**PCDHGB2, Protocadherin gamma-B2 in Homo sapiens [Q9Y5G2]**

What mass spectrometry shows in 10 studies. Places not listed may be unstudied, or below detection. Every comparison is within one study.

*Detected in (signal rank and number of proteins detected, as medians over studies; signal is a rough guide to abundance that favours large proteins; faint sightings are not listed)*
LM2 cells; rank 4600 of 7400 (1 study)
prefrontal cortex; rank 5300 of 8500 (1 study)

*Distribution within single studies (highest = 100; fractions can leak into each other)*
central nervous system cancer cell lines 100, soft tissue cancer cell lines 94, bone cancer cell lines 91, liver cancer cell lines 83, down to haematopoietic and lymphoid cancer cell lines 11

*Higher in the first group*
normal human dermal fibroblasts cultured in vitro; conversion into adipocyte-like cells vs non-converted fibroblasts: 2.3-fold (n=6)
human IMR90 lung fibroblasts; replicative senescent vs proliferative cells: quantified only in Senescent (n=4)
human K029A melanoma cells; pitavastatin (24 h) vs DMSO, in BRAF-inhibitor resistant cells: 1.4-fold (n=3)
human K029A melanoma cells; chronic BRAF-inhibitor resistant vs parental, both DMSO-treated: 8-fold (n=3)
human MDA-MB-231 breast cancer cells; PLXNB2 siRNA knockdown vs control siRNA, both as clusters: 2.7-fold (n=3)
small extracellular vesicles from human triple-negative breast cancer cells; chloroquine vs untreated, both in MAP1LC3B knockout: 1.7-fold (n=2)

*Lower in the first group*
secreted proteins in conditioned medium of cultured human cells; STM METTL3 inhibitor vs DMSO: 1.4-fold (n=4)
human K029A melanoma cells; pitavastatin plus GGPP vs pitavastatin alone, in BRAF-inhibitor resistant cells: 1.3-fold (n=3)

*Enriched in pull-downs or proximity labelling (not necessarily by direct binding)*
streptavidin pull-downs from patient-derived glioblastoma culture U3017MG; surface-biotinylated capture vs control capture, hypoxia: quantified only in Surface hypoxia (n=3)
streptavidin pull-downs from patient-derived glioblastoma culture U3017MG; endocytosed biotinylated capture vs control capture, hypoxia: quantified only in Endocytosed hypoxia (n=3)